SM 18:0;O2/26:0

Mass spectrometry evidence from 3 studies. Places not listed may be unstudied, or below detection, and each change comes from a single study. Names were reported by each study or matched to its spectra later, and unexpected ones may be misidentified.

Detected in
liver (Homo sapiens) | 1 study
blood plasma (Homo sapiens) | 1 study
urine (Homo sapiens) | 1 study
esophagus (Homo sapiens) | 1 study
RAW264.7 cells (Mus musculus) | 1 study

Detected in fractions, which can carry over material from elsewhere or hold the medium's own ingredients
RAW264.7 cells, mitochondria (Mus musculus) | 1 study
RAW264.7 cells, nucleus (Mus musculus) | 1 study
RAW264.7 cells, plasma membrane (Mus musculus) | 1 study